**ltp2 (Non-specific lipid-transfer protein) in Oryza sativa**

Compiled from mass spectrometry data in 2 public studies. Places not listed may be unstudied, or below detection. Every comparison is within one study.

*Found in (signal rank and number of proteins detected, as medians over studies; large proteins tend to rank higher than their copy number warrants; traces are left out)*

  seedling [no. 110 of 4200 (1 study)]
  shoot [no. 230 of 4300 (1 study)]
  shoot (Oryza sativa with Rhizoctonia solani) [no. 240 of 4300 (1 study)]

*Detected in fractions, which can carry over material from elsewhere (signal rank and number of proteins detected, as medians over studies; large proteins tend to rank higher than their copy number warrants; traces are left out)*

  shoot, extracellular vesicles [no. 140 of 3900 (1 study)]
  shoot, extracellular vesicles (Oryza sativa with Rhizoctonia solani) [no. 150 of 3300 (1 study)]